F59B2.3 (N-acetylglucosamine-6-phosphate deacetylase) in Caenorhabditis elegans [P34480]

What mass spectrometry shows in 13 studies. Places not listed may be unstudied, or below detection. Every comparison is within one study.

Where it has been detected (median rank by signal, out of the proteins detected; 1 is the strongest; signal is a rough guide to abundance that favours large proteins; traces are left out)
• whole body: rank 2000 of 5100 (4 studies, 1500 to 2400)
• whole organism: rank 2600 of 5100 (3 studies, 1700 to 3300)
• whole animal: rank 2800 of 5200 (2 studies, 2200 to 3400)
• L4 larva: rank 3500 of 6000 (1 study)

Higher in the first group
• adult day 5 vs adult day 1, in single whole adult Caenorhabditis elegans worms: 1.6-fold (n=11)
• added Sip1 vs no added chaperone, in insoluble fraction of lysate from non-synchronized hsp-17 deletion Caenorhabditis elegans heated at 37 °C: 2.2-fold (n=4)
• daf-2(e1370) vs wild type, both at day 15 of adulthood, in whole adult C. elegans worms: 3.3-fold (n=4)

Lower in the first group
• mobility class C vs mobility class A, in single whole aged Caenorhabditis elegans worms: 2.1-fold (n=10)
• day 15 vs day 1 of adulthood, wild type, in whole adult C. elegans worms: 7.9-fold (n=4)

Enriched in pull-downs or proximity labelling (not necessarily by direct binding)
• UNC-45-miniTurbo proximity labelling vs UNC-45-FLAG negative control, in streptavidin pull-downs from young adult Caenorhabditis elegans with transgenes expressed in body wall muscle: quantified only in UNC-45 miniTurbo (n=5)
• UNC-45-miniTurbo proximity labelling vs muscle cytosolic TurboID, in streptavidin pull-downs from young adult Caenorhabditis elegans with transgenes expressed in body wall muscle: quantified only in UNC-45 miniTurbo (n=5)